## TG 15:0_18:2_20:5

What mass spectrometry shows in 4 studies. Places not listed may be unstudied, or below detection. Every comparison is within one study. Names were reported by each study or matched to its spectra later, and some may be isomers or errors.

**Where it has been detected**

* liver (Mus musculus) | 2 studies
* whole body (Haemonchus contortus) | 1 study
* bone (Homo sapiens) | 1 study
* adrenal gland (Mus musculus) | 1 study
* brown adipose tissue (Mus musculus) | 1 study
* ear skin (Mus musculus) | 1 study
* testis (Mus musculus) | 1 study

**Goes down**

* liver of 8-10 week old male C57BL/6J mice | Fads2 knockout vs wild type | 1.6× (n=3)